# Prolyl 3-hydroxylase OGFOD1 (Ogfod1) in Rattus norvegicus

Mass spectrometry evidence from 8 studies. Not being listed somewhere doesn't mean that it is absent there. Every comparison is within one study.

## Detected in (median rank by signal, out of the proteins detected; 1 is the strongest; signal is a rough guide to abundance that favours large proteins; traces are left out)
• spinal cord; #2500 of 7100 (1 study)
• frontal cortex; #3600 of 6700 (1 study)
• INS-1 cells; #3400 of 5000 (1 study)
• cultured neuronal cells; #3900 of 6300 (1 study)
• heart primordium; #4500 of 7200 (1 study)
• INS-1E cells; #5500 of 10000 (1 study)
• primitive heart tube; #4700 of 7100 (1 study)
• hippocampus; #5300 of 8500 (2 studies, 5200 to 5400)

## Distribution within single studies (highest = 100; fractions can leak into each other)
• fractions of INS-1E cells: cytoplasm 100, whole 50, membranes 4

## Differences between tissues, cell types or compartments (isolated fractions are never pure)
• membrane fraction vs total lysate, in Rattus norvegicus INS-1E cells: 15-fold lower (n=3)